Title: LIP3 (Note:Similar to LIP3 Lipase 3 (Yarrowia lipolytica (strain CLIB 122 / E 150))), Yarrowia lipolytica

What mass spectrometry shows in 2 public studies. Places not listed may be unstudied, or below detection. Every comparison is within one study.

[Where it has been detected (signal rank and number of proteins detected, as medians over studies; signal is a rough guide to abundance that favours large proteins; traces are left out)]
- cultured cells [#2300 of 4300 (2 studies, 1900 to 2700)]

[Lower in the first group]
- 29 h vs 8 h — Yarrowia lipolytica W29 cells in a time-course culture — 1.7× (n=2)
- 50 h vs 8 h — Yarrowia lipolytica W29 cells in a time-course culture — 1.3× (n=3)